== Pseudomonas aeruginosa UPF0270 protein PA3463 (PA3463) ==

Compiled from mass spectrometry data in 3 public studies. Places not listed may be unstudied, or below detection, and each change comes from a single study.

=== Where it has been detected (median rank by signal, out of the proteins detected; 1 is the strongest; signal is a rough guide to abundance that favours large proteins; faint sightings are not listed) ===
• cultured cells: #2200 of 3900 (2 studies)

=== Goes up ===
• carbenicillin (4 h) vs untreated 4 h control, in Pseudomonas aeruginosa clinical isolate LESB58 grown in cation-adjusted Mueller-Hinton broth: 1.9x (n=4)
• 10 µM D3 vs DMSO, in Pseudomonas aeruginosa PAO1 cells: 2x (n=4)